# Mus musculus Ifitm10 Interferon-induced transmembrane protein 10 [Q8BR26]

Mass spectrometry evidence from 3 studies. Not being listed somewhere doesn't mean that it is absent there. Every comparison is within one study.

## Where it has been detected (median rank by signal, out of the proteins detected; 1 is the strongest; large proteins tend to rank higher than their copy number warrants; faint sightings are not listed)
* spinal cord | no. 4700 of 6900 (1 study)

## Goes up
* hippocampus of 10-week-old male mice | CMTR1 conditional knockout (Emx1-Cre) vs wild type | 1.4× (n=4)

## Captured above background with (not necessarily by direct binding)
* biotinylated proteins captured from hippocampal CA1 pyramidal neurons of mice | PSD95 intrabody-TurboID vs control TurboID, wild-type mice, 1 month | 7.3× (n=4)
* biotinylated proteins captured from hippocampal CA1 pyramidal neurons of mice | PSD95 intrabody-TurboID vs control TurboID, AppNL-G-F mice, 1 month | 6.4× (n=4)
* biotinylated proteins captured from hippocampal CA1 pyramidal neurons of mice | PSD95 intrabody-TurboID vs control TurboID, wild-type mice, 6 months | 7.9× (n=4)
* biotinylated proteins captured from hippocampal CA1 pyramidal neurons of mice | PSD95 intrabody-TurboID vs control TurboID, AppNL-G-F mice, 6 months | 5.6× (n=4); this study has 2 more such comparisons